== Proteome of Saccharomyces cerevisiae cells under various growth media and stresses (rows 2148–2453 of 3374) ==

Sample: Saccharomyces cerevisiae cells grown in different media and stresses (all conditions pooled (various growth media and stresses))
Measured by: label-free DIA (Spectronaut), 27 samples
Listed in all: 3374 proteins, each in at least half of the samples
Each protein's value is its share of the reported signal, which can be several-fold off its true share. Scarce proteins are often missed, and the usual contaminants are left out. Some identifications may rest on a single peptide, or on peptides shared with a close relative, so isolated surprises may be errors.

2148. PEX25 – Peroxisomal membrane protein PEX25 [Q02969]	26 ppm
2149. RRP8 – 25S rRNA (adenine(645)-N(1))-methyltransferase [P38961]	26 ppm
2150. RCF1 – Respiratory supercomplex factor 1, mitochondrial [Q03713]	26 ppm, found in 25 of 27
2151. MRP49 – Large ribosomal subunit protein mL61 [P32388]	26 ppm
2152. CGR1 – rRNA-processing protein CGR1 [P53188]	26 ppm, found in 26 of 27
2153. GCD1 – Translation initiation factor eIF2B subunit gamma [P09032]	26 ppm
2154. BEM3 – GTPase-activating protein BEM3 [P32873]	26 ppm, found in 26 of 27
2155. SEA4 – SEH-associated protein 4 [P38164]	26 ppm, found in 21 of 27
2156. RPC25 – DNA-directed RNA polymerase III subunit RPC8 [P35718]	26 ppm
2157. REP1 – Partitioning protein REP1 [P03871]	26 ppm
2158. HBS1 – Elongation factor 1 alpha-like protein [P32769]	26 ppm
2159. MRPL40 – Large ribosomal subunit protein uL24m [P36534]	26 ppm, found in 26 of 27
2160. GPB1 – Guanine nucleotide-binding protein subunit beta 1 [Q08886]	26 ppm, found in 26 of 27
2161. PYK2 – Pyruvate kinase 2 [P52489]	26 ppm
2162. YLR126C – Putative glutamine amidotransferase YLR126C [Q12288]	26 ppm
2163. SPE2 – S-adenosylmethionine decarboxylase proenzyme [P21182]	26 ppm
2164. SRO7 – Lethal(2) giant larvae protein homolog SRO7 [Q12038]	26 ppm
2165. MNS1 – Endoplasmic reticulum mannosyl-oligosaccharide 1,2-alpha-mannosidase [P32906]	26 ppm
2166. CDC16 – Anaphase-promoting complex subunit CDC16 [P09798]	26 ppm, found in 22 of 27
2167. TRS33 – Trafficking protein particle complex subunit 33 [Q99394]	26 ppm
2168. TPK3 – cAMP-dependent protein kinase type 3 [P05986]	26 ppm
2169. RRP7 – Ribosomal RNA-processing protein 7 [P25368]	26 ppm
2170. YER152C – Uncharacterized protein YER152C [P10356]	26 ppm
2171. ECM19 – Protein ECM19 [Q06011]	26 ppm, found in 23 of 27
2172. EAP1 – Protein EAP1 [P36041]	26 ppm
2173. GTS1 – Protein GTS1 [P40956]	26 ppm
2174. YGL108C – Uncharacterized protein YGL108C [P53139]	26 ppm, found in 25 of 27
2175. RIX1 – Pre-rRNA-processing protein RIX1 [P38883]	26 ppm
2176. VMA16 – V-type proton ATPase subunit c'' [P23968]	26 ppm
2177. MTR2 – mRNA transport regulator MTR2 [P34232]	26 ppm
2178. FDC1 – Ferulic acid decarboxylase 1 [Q03034]	26 ppm
2179. ELF1 – Transcription elongation factor 1 [P36053]	26 ppm, found in 26 of 27
2180. PLB1 – Lysophospholipase 1 [P39105]	26 ppm
2181. NUP49 – Nucleoporin NUP49/NSP49 [Q02199]	26 ppm
2182. SDT1 – Suppressor of disruption of TFIIS [P53078]	26 ppm
2183. ARP7 – Actin-related protein 7 [Q12406]	26 ppm
2184. RAI1 – Decapping nuclease RAI1 [P53063]	26 ppm
2185. MCX1 – ATP-dependent clpX-like chaperone, mitochondrial [P38323]	26 ppm
2186. HRK1 – Serine/threonine-protein kinase HRK1 [Q08732]	26 ppm
2187. TOA2 – Transcription initiation factor IIA subunit 2 [P32774]	26 ppm
2188. MAD1 – Spindle assembly checkpoint component MAD1 [P40957]	26 ppm, found in 26 of 27
2189. EOS1 – N-glycosylation protein EOS1 [P53938]	26 ppm, found in 24 of 27
2190. OPY1 – Pleckstrin homology domain protein OPY1 [P38271]	26 ppm, found in 22 of 27
2191. YDR476C – Uncharacterized protein YDR476C [Q03362]	26 ppm
2192. MSN5 – Protein MSN5 [P52918]	26 ppm
2193. RKM3 – Ribosomal lysine N-methyltransferase 3 [P38222]	26 ppm, found in 22 of 27
2194. MAM3 – Protein MAM3 [Q12296]	26 ppm
2195. MRP7 – Large ribosomal subunit protein bL27m [P12687]	26 ppm
2196. GDE1 – Glycerophosphocholine phosphodiesterase GDE1 [Q02979]	26 ppm
2197. YSC84 – Protein YSC84 [P32793]	26 ppm
2198. HRT1 – RING-box protein HRT1 [Q08273]	26 ppm, found in 26 of 27
2199. DLD1 – D-lactate dehydrogenase [cytochrome] 1, mitochondrial [P32891]	25 ppm
2200. POM33 – Pore membrane protein of 33 kDa [Q12164]	25 ppm
2201. KSH1 – Protein Kish [Q8TGJ3]	25 ppm
2202. KIN28 – Serine/threonine-protein kinase KIN28 [P06242]	25 ppm, found in 24 of 27
2203. UTP15 – U3 small nucleolar RNA-associated protein 15 [Q04305]	25 ppm
2204. MED11 – Mediator of RNA polymerase II transcription subunit 11 [Q99278]	25 ppm, found in 26 of 27
2205. GPI16 – GPI transamidase component GPI16 [P38875]	25 ppm
2206. HLJ1 – Protein HLJ1 [P48353]	25 ppm
2207. BUD14 – Bud site selection protein 14 [P27637]	25 ppm
2208. PAP1 – Poly(A) polymerase [P29468]	25 ppm
2209. SEC11 – Signal peptidase complex catalytic subunit SEC11 [P15367]	25 ppm
2210. YUH1 – Ubiquitin carboxyl-terminal hydrolase YUH1 [P35127]	25 ppm
2211. SIF2 – SIR4-interacting protein SIF2 [P38262]	25 ppm, found in 26 of 27
2212. OMA1 – Mitochondrial metalloendopeptidase OMA1 [P36163]	25 ppm, found in 21 of 27
2213. SOL4 – 6-phosphogluconolactonase 4 [P53315]	25 ppm, found in 20 of 27
2214. MNN1 – Alpha-1,3-mannosyltransferase MNN1 [P39106]	25 ppm
2215. NUP100 – Nucleoporin NUP100/NSP100 [Q02629]	25 ppm
2216. NSG2 – Protein NSG2 [P53898]	25 ppm
2217. RGI1 – Respiratory growth induced protein 1 [P40043]	25 ppm, found in 21 of 27
2218. PSY4 – Serine/threonine-protein phosphatase 4 regulatory subunit 2 [P38193]	25 ppm
2219. UGO1 – Mitochondrial fusion and transport protein UGO1 [Q03327]	25 ppm
2220. COQ8 – Atypical kinase COQ8, mitochondrial [P27697]	25 ppm
2221. BRO1 – Vacuolar-sorting protein BRO1 [P48582]	25 ppm
2222. ECM21 – Protein ECM21 [P38167]	25 ppm
2223. KOG1 – Target of rapamycin complex 1 subunit KOG1 [P38873]	25 ppm
2224. YCL012C – UPF0357 protein YCL012C [Q8J0M4]	25 ppm, found in 25 of 27
2225. PHO81 – Phosphate system positive regulatory protein PHO81 [P17442]	25 ppm
2226. APS3 – AP-3 complex subunit sigma [P47064]	25 ppm
2227. YOS9 – Protein OS-9 homolog [Q99220]	25 ppm, found in 25 of 27
2228. GUT2 – Glycerol-3-phosphate dehydrogenase, mitochondrial [P32191]	25 ppm
2229. GPI11 – Glycosylphosphatidylinositol anchor biosynthesis protein 11 [Q06636]	25 ppm
2230. MIC60 – MICOS complex subunit MIC60 [P36112]	25 ppm
2231. COA6 – Cytochrome c oxidase assembly factor 6 [Q3E846]	25 ppm
2232. GCN3 – Translation initiation factor eIF2B subunit alpha [P14741]	25 ppm
2233. CNA1 – Serine/threonine-protein phosphatase 2B catalytic subunit A1 [P23287]	25 ppm
2234. UBP2 – Ubiquitin carboxyl-terminal hydrolase 2 [Q01476]	25 ppm
2235. CDC55 – Protein phosphatase PP2A regulatory subunit B [Q00362]	25 ppm
2236. CDC11 – Cell division control protein 11 [P32458]	25 ppm
2237. RPC37 – DNA-directed RNA polymerase III subunit RPC5 [P36121]	25 ppm
2238. MUK1 – Protein MUK1 [Q02866]	25 ppm
2239. SAP185 – SIT4-associating protein SAP185 [P40856]	25 ppm
2240. ARG7 – Arginine biosynthesis bifunctional protein ArgJ, mitochondrial [Q04728]	24 ppm
2241. ACF4 – Assembly-complementing factor 4 [P47129]	24 ppm
2242. FOL3 – Dihydrofolate synthetase [Q12676]	24 ppm
2243. DRS2 – Phospholipid-transporting ATPase DRS2 [P39524]	24 ppm
2244. YER134C – Putative magnesium-dependent phosphatase YER134C [P40081]	24 ppm
2245. KAE1 – tRNA N6-adenosine threonylcarbamoyltransferase [P36132]	24 ppm
2246. DUN1 – DNA damage response protein kinase DUN1 [P39009]	24 ppm
2247. KTR7 – Probable mannosyltransferase KTR7 [P40504]	24 ppm, found in 22 of 27
2248. YNL035C – Uncharacterized WD repeat-containing protein YNL035C [P53962]	24 ppm
2249. VMS1 – tRNA endonuclease VMS1 [Q04311]	24 ppm
2250. ECM29 – Proteasome component ECM29 [P38737]	24 ppm
2251. CDC53 – Cell division control protein 53 [Q12018]	24 ppm
2252. RNT1 – Ribonuclease 3 [Q02555]	24 ppm
2253. ISU1 – Iron sulfur cluster assembly protein 1, mitochondrial [Q03020]	24 ppm
2254. SCY1 – Protein kinase-like protein SCY1 [P53009]	24 ppm, found in 25 of 27
2255. SSU72 – RNA polymerase II subunit A C-terminal domain phosphatase SSU72 [P53538]	24 ppm
2256. KTD1 – Protein-toxin resistance protein KTD1 [P39548]	24 ppm
2257. SAM3 – S-adenosylmethionine permease SAM3 [Q08986]	24 ppm, found in 20 of 27
2258. PHO5 – Repressible acid phosphatase [P00635]	24 ppm, found in 19 of 27
2259. YBR137W – UPF0303 protein YBR137W [P38276]	24 ppm
2260. YPR114W – Uncharacterized TLC domain-containing protein YPR114W [Q06107]	24 ppm
2261. ARE1 – Sterol O-acyltransferase 1 [P25628]	24 ppm
2262. RPC34 – DNA-directed RNA polymerase III subunit RPC6 [P32910]	24 ppm
2263. IES4 – Ino eighty subunit 4 [Q08561]	24 ppm
2264. MYO3 – Myosin-3 [P36006]	24 ppm
2265. BNA5 – Kynureninase [Q05979]	24 ppm
2266. CBF1 – Centromere-binding protein 1 [P17106]	24 ppm
2267. LOS1 – Exportin-T [P33418]	24 ppm
2268. TRM10 – tRNA (guanine(9)-N1)-methyltransferase [Q12400]	24 ppm
2269. BOI2 – BEM1-interacting protein 2 [P39969]	24 ppm
2270. YPR063C – Uncharacterized protein YPR063C [Q12160]	24 ppm
2271. YPK9 – Vacuolar cation-transporting ATPase YPK9 [Q12697]	24 ppm, found in 23 of 27
2272. VPS28 – Vacuolar protein sorting-associated protein 28 [Q02767]	24 ppm, found in 20 of 27
2273. YDR391C – Uncharacterized protein YDR391C [Q04170]	24 ppm
2274. THI6 – Thiamine biosynthetic bifunctional enzyme [P41835]	24 ppm
2275. TOP1 – DNA topoisomerase 1 [P04786]	24 ppm
2276. RIX7 – Ribosome biogenesis ATPase RIX7 [Q07844]	24 ppm
2277. MUP1 – High-affinity methionine permease [P50276]	24 ppm, found in 22 of 27
2278. MID2 – Cell wall integrity sensor MID2 [P36027]	24 ppm, found in 25 of 27
2279. GPT2 – Glycerol-3-phosphate O-acyltransferase 2 [P36148]	24 ppm
2280. MRPL17 – Large ribosomal subunit protein mL46 [P36528]	24 ppm
2281. BET2 – Geranylgeranyl transferase type-2 subunit beta [P20133]	24 ppm
2282. LDB7 – Chromatin structure-remodeling complex protein RSC14 [P38210]	24 ppm, found in 26 of 27
2283. STE4 – Guanine nucleotide-binding protein subunit beta [P18851]	24 ppm
2284. DUS3 – tRNA-dihydrouridine(47) synthase [NAD(P)(+)] [Q06053]	23 ppm
2285. RPN14 – 26S proteasome regulatory subunit RPN14 [P53196]	23 ppm
2286. TRP4 – Anthranilate phosphoribosyltransferase [P07285]	23 ppm
2287. SEC10 – Exocyst complex component SEC10 [Q06245]	23 ppm
2288. CPR7 – Peptidyl-prolyl cis-trans isomerase CYP7 [P47103]	23 ppm
2289. SIL1 – Nucleotide exchange factor SIL1 [Q08199]	23 ppm
2290. NCS6 – Cytoplasmic tRNA 2-thiolation protein 1 [P53088]	23 ppm, found in 22 of 27
2291. INP54 – Phosphatidylinositol 4,5-bisphosphate 5-phosphatase INP54 [Q08227]	23 ppm
2292. TRM3 – tRNA (guanosine(18)-2'-O)-methyltransferase [Q07527]	23 ppm
2293. ADH5 – Alcohol dehydrogenase 5 [P38113]	23 ppm
2294. MCM3 – DNA replication licensing factor MCM3 [P24279]	23 ppm
2295. ISU2 – Iron sulfur cluster assembly protein 2, mitochondrial [Q12056]	23 ppm, found in 21 of 27
2296. TFB1 – General transcription and DNA repair factor IIH subunit TFB1 [P32776]	23 ppm
2297. RTT102 – Regulator of Ty1 transposition protein 102 [P53330]	23 ppm
2298. FIP1 – Pre-mRNA polyadenylation factor FIP1 [P45976]	23 ppm, found in 25 of 27
2299. UBP12 – Ubiquitin carboxyl-terminal hydrolase 12 [P39538]	23 ppm
2300. SSL2 – General transcription and DNA repair factor IIH helicase/translocase subunit XPB/SSL2 [Q00578]	23 ppm
2301. MPC3 – Mitochondrial pyruvate carrier 3 [P53311]	23 ppm
2302. YVH1 – Tyrosine-protein phosphatase YVH1 [Q02256]	23 ppm
2303. UNG1 – Uracil-DNA glycosylase [P12887]	23 ppm, found in 26 of 27
2304. RCM1 – 25S rRNA (cytosine(2278)-C(5))-methyltransferase [P53972]	23 ppm
2305. UBC8 – Ubiquitin-conjugating enzyme E2-24 kDa [P28263]	23 ppm, found in 26 of 27
2306. ALG1 – Chitobiosyldiphosphodolichol beta-mannosyltransferase [P16661]	23 ppm
2307. CDC34 – Ubiquitin-conjugating enzyme E2-34 kDa [P14682]	23 ppm
2308. TPK2 – cAMP-dependent protein kinase type 2 [P06245]	23 ppm
2309. YHR045W – Putative uncharacterized protein YHR045W [P38775]	23 ppm, found in 26 of 27
2310. GTT3 – Glutathione transferase 3 [P39996]	23 ppm
2311. SIW14 – Inositol diphosphatase SIW14 [P53965]	23 ppm, found in 26 of 27
2312. YKL069W – Free methionine-R-sulfoxide reductase [P36088]	23 ppm
2313. MRS6 – Rab proteins geranylgeranyltransferase component A [P32864]	23 ppm
2314. RTT10 – tRNA (34-2'-O)-methyltransferase regulator RTT10 [Q08924]	23 ppm
2315. DPB3 – DNA polymerase epsilon subunit C [P27344]	23 ppm, found in 22 of 27
2316. YHR127W – Uncharacterized protein YHR127W [P38833]	23 ppm
2317. PTK2 – Serine/threonine-protein kinase PTK2/STK2 [P47116]	23 ppm
2318. NOP8 – 60S ribosome subunit biogenesis protein NOP8 [Q08287]	23 ppm
2319. MBA1 – Inner membrane mitoribosome receptor MBA1, mitochondrial [P38300]	23 ppm
2320. GYP1 – GTPase-activating protein GYP1 [Q08484]	23 ppm, found in 26 of 27
2321. YCR090C – UPF0587 protein YCR090C [P25654]	23 ppm
2322. RPD3 – Histone deacetylase RPD3 [P32561]	23 ppm
2323. CDC14 – Tyrosine-protein phosphatase CDC14 [Q00684]	23 ppm
2324. SNA3 – Protein SNA3 [P14359]	23 ppm, found in 24 of 27
2325. RIM20 – pH-response regulator protein palA/RIM20 [Q12033]	23 ppm
2326. RNH70 – RNA exonuclease 1 [P53331]	23 ppm, found in 24 of 27
2327. PRP9 – Pre-mRNA-splicing factor PRP9 [P19736]	23 ppm
2328. YGR250C – Uncharacterized RNA-binding protein YGR250C [P53316]	23 ppm
2329. BOI1 – BEM1-interacting protein 1 [P38041]	23 ppm
2330. GPI13 – GPI ethanolamine phosphate transferase 3 [Q07830]	23 ppm
2331. MUD2 – Splicing factor MUD2 [P36084]	23 ppm, found in 21 of 27
2332. ASF1 – Histone chaperone ASF1 [P32447]	23 ppm
2333. HER1 – HMG2-induced ER-remodeling protein 1 [Q12276]	23 ppm
2334. KAP122 – Importin beta-like protein KAP122 [P32767]	22 ppm
2335. SMM1 – tRNA-dihydrouridine(20) synthase [NAD(P)+] [P53720]	22 ppm, found in 26 of 27
2336. MSC3 – Meiotic sister-chromatid recombination protein 3 [Q05812]	22 ppm
2337. NUP85 – Nucleoporin NUP85 [P46673]	22 ppm
2338. DPB4 – DNA polymerase epsilon subunit D [Q04603]	22 ppm
2339. TVP23 – Golgi apparatus membrane protein TVP23 [P38962]	22 ppm
2340. NMD4 – Nonsense-mediated decay protein 4 [Q12129]	22 ppm, found in 17 of 27
2341. RIC1 – Guanine nucleotide exchange factor subunit RIC1 [P40395]	22 ppm, found in 23 of 27
2342. PDR17 – Phosphatidylinositol transfer protein PDR17 [P53844]	22 ppm
2343. ISN1 – IMP-specific 5'-nucleotidase 1 [Q99312]	22 ppm
2344. SHE2 – SWI5-dependent HO expression protein 2 [P36068]	22 ppm, found in 24 of 27
2345. SLF1 – Protein SLF1 [Q12034]	22 ppm
2346. TDA10 – Probable ATP-dependent kinase TDA10 [P42938]	22 ppm
2347. SRB2 – Mediator of RNA polymerase II transcription subunit 20 [P34162]	22 ppm
2348. MIC19 – MICOS complex subunit MIC19 [P43594]	22 ppm
2349. MYO5 – Myosin-5 [Q04439]	22 ppm
2350. LCB3 – Dihydrosphingosine 1-phosphate phosphatase LCB3 [P47013]	22 ppm, found in 24 of 27
2351. STF2 – ATPase-stabilizing factor 15 kDa protein [P16965]	22 ppm
2352. VMA22 – Vacuolar ATPase assembly protein VMA22 [P38784]	22 ppm, found in 17 of 27
2353. CDC9 – DNA ligase 1 [P04819]	22 ppm
2354. BAP3 – Valine amino-acid permease [P41815]	22 ppm, found in 25 of 27
2355. YML6 – Large ribosomal subunit protein uL4m [P51998]	22 ppm
2356. YMR196W – Uncharacterized protein YMR196W [Q04336]	22 ppm
2357. GAA1 – GPI transamidase component GAA1 [P39012]	22 ppm
2358. PRM15 – Phosphoribomutase [Q03262]	22 ppm
2359. AIM21 – Altered inheritance of mitochondria protein 21 [P40563]	22 ppm
2360. YJR096W – Uncharacterized oxidoreductase YJR096W [P47137]	22 ppm
2361. UPF3 – Nonsense-mediated mRNA decay protein 3 [P48412]	22 ppm, found in 26 of 27
2362. TCD2 – tRNA threonylcarbamoyladenosine dehydratase 2 [P36101]	22 ppm
2363. PAP2 – Poly(A) RNA polymerase protein 2 [P53632]	22 ppm
2364. SUB1 – RNA polymerase II transcriptional coactivator SUB1 [P54000]	22 ppm
2365. UBP15 – Ubiquitin carboxyl-terminal hydrolase 15 [P50101]	22 ppm
2366. YME1 – Mitochondrial inner membrane i-AAA protease supercomplex subunit YME1 [P32795]	22 ppm
2367. RRD2 – Serine/threonine-protein phosphatase 2A activator 2 [Q12461]	22 ppm
2368. ERV2 – FAD-linked sulfhydryl oxidase ERV2 [Q12284]	22 ppm
2369. YAH1 – Adrenodoxin homolog, mitochondrial [Q12184]	22 ppm, found in 19 of 27
2370. ARG8 – Acetylornithine aminotransferase, mitochondrial [P18544]	22 ppm, found in 26 of 27
2371. VCX1 – Vacuolar calcium ion transporter [Q99385]	22 ppm, found in 26 of 27
2372. YPS1 – Aspartic proteinase 3 [P32329]	22 ppm
2373. TBF1 – Protein TBF1 [Q02457]	22 ppm
2374. POF1 – Nicotinamide mononucleotide adenylyltransferase [P25576]	22 ppm
2375. STE20 – Serine/threonine-protein kinase STE20 [Q03497]	22 ppm
2376. ARP8 – Actin-like protein ARP8 [Q12386]	22 ppm
2377. RNA15 – mRNA 3'-end-processing protein RNA15 [P25299]	22 ppm
2378. COG1 – Conserved oligomeric Golgi complex subunit 1 [P53079]	22 ppm
2379. MGM101 – Mitochondrial genome maintenance protein MGM101 [P32787]	22 ppm
2380. NOC3 – Nucleolar complex-associated protein 3 [Q07896]	22 ppm
2381. GYP5 – GTPase-activating protein GYP5 [Q12344]	22 ppm
2382. DPH2 – 2-(3-amino-3-carboxypropyl)histidine synthase subunit 2 [P32461]	22 ppm
2383. AKL1 – Serine/threonine-protein kinase AKL1 [P38080]	22 ppm
2384. SIN3 – Transcriptional regulatory protein SIN3 [P22579]	22 ppm
2385. BEM1 – Bud emergence protein 1 [P29366]	22 ppm
2386. SYG1 – Protein SYG1 [P40528]	22 ppm, found in 23 of 27
2387. RTT106 – Histone chaperone RTT106 [P40161]	22 ppm
2388. NAT2 – Putative N-terminal acetyltransferase 2 [P37293]	22 ppm
2389. FUS3 – Mitogen-activated protein kinase FUS3 [P16892]	22 ppm, found in 26 of 27
2390. YPI1 – Type 1 phosphatases regulator YPI1 [P43587]	22 ppm
2391. NBP35 – Cytosolic Fe-S cluster assembly factor NBP35 [P52920]	22 ppm
2392. VNX1 – Low affinity vacuolar monovalent cation/H(+) antiporter [P42839]	22 ppm
2393. SPB4 – ATP-dependent rRNA helicase SPB4 [P25808]	22 ppm
2394. MRPL10 – Large ribosomal subunit protein uL15m [P36520]	22 ppm, found in 24 of 27
2395. OCH1 – Initiation-specific alpha-1,6-mannosyltransferase [P31755]	22 ppm
2396. PSH1 – RING finger protein PSH1 [Q12161]	22 ppm, found in 21 of 27
2397. NUP188 – Nucleoporin NUP188 [P52593]	22 ppm
2398. ITR1 – Myo-inositol transporter 1 [P30605]	22 ppm, found in 25 of 27
2399. RDH54 – DNA repair and recombination protein RDH54 [P38086]	22 ppm
2400. SWI4 – Regulatory protein SWI4 [P25302]	22 ppm, found in 24 of 27
2401. IOC2 – ISWI one complex protein 2 [Q12072]	21 ppm
2402. NUS1 – Dehydrodolichyl diphosphate synthase complex subunit NUS1 [Q12063]	21 ppm
2403. RIB2 – Bifunctional protein RIB2 [Q12362]	21 ppm
2404. SPT8 – SAGA complex subunit SPT8 [P38915]	21 ppm
2405. STH1 – Nuclear protein STH1/NPS1 [P32597]	21 ppm
2406. YLH47 – LETM1 domain-containing protein YLH47, mitochondrial [Q06493]	21 ppm
2407. HMG1 – 3-hydroxy-3-methylglutaryl-coenzyme A reductase 1 [P12683]	21 ppm
2408. MEF1 – Elongation factor G, mitochondrial [P25039]	21 ppm
2409. PMT3 – Dolichyl-phosphate-mannose--protein mannosyltransferase 3 [P47190]	21 ppm
2410. CSF1 – Protein CSF1 [Q12150]	21 ppm
2411. GTR2 – GTP-binding protein GTR2 [P53290]	21 ppm
2412. TFG2 – Transcription initiation factor IIF subunit beta [P41896]	21 ppm
2413. ENT2 – Epsin-2 [Q05785]	21 ppm
2414. URM1 – Ubiquitin-related modifier 1 [P40554]	21 ppm, found in 18 of 27
2415. YJR124C – Uncharacterized membrane protein YJR124C [P47159]	21 ppm, found in 21 of 27
2416. SHQ1 – Protein SHQ1 [P40486]	21 ppm
2417. VIR1 – Protein virilizer [P53185]	21 ppm, found in 25 of 27
2418. UTP30 – Ribosome biogenesis protein UTP30 [P36144]	21 ppm
2419. BIG1 – Protein BIG1 [P38813]	21 ppm
2420. GLC3 – 1,4-alpha-glucan-branching enzyme [P32775]	21 ppm, found in 20 of 27
2421. LCB1 – Serine palmitoyltransferase 1 [P25045]	21 ppm
2422. NUP170 – Nucleoporin NUP170 [P38181]	21 ppm
2423. HIS2 – Histidinol-phosphatase [P38635]	21 ppm
2424. HEM14 – Protoporphyrinogen oxidase [P40012]	21 ppm
2425. ADD37 – Alpha1-proteinase inhibitor-degradation deficient protein 37 [Q03233]	21 ppm, found in 26 of 27
2426. OSH2 – Oxysterol-binding protein homolog 2 [Q12451]	21 ppm
2427. RTT103 – Regulator of Ty1 transposition protein 103 [Q05543]	21 ppm
2428. VSB1 – Vacuolar basic amino acid transporter VSB1 [P53273]	21 ppm, found in 25 of 27
2429. YFH1 – Frataxin homolog, mitochondrial [Q07540]	21 ppm
2430. SRB4 – Mediator of RNA polymerase II transcription subunit 17 [P32569]	21 ppm
2431. CYT2 – Holocytochrome-c1 synthase [Q00873]	21 ppm
2432. PPH3 – Serine/threonine-protein phosphatase 4 catalytic subunit [P32345]	21 ppm, found in 23 of 27
2433. CAF16 – CCR4-associated factor 16 [P43569]	21 ppm
2434. TPK1 – cAMP-dependent protein kinase type 1 [P06244]	21 ppm
2435. TFB3 – RNA polymerase II transcription factor B subunit 3 [Q03290]	21 ppm
2436. IAH1 – Isoamyl acetate-hydrolyzing esterase [P41734]	21 ppm
2437. LSM3 – LSM complex subunit LSM3 [P57743]	21 ppm, found in 21 of 27
2438. MPD1 – Protein disulfide-isomerase MPD1 [Q12404]	21 ppm
2439. APM4 – AP-2 complex subunit mu [Q99186]	21 ppm
2440. PER33 – Pore and endoplasmic reticulum protein of 33 kDa [Q12144]	21 ppm
2441. PAM17 – Presequence translocated-associated motor subunit PAM17, mitochondrial [P36147]	21 ppm
2442. EMA19 – Efficient mitochondria targeting-associated protein 19 [Q12155]	21 ppm, found in 25 of 27
2443. MRPL4 – Large ribosomal subunit protein uL29m [P36517]	21 ppm
2444. ASM4 – Nucleoporin ASM4 [Q05166]	21 ppm
2445. SOK2 – Protein SOK2 [P53438]	21 ppm
2446. CTK1 – CTD kinase subunit alpha [Q03957]	21 ppm, found in 26 of 27
2447. RFC4 – Replication factor C subunit 4 [P40339]	21 ppm
2448. STT4 – Phosphatidylinositol 4-kinase STT4 [P37297]	21 ppm
2449. APL2 – AP-1 complex subunit beta-1 [P36000]	21 ppm
2450. MEH1 – Protein MEH1 [Q02205]	21 ppm
2451. MNN11 – Probable alpha-1,6-mannosyltransferase MNN11 [P46985]	21 ppm
2452. NDI1 – Rotenone-insensitive NADH-ubiquinone oxidoreductase, mitochondrial [P32340]	21 ppm
2453. IPI1 – Pre-rRNA-processing protein IPI1 [P38803]	21 ppm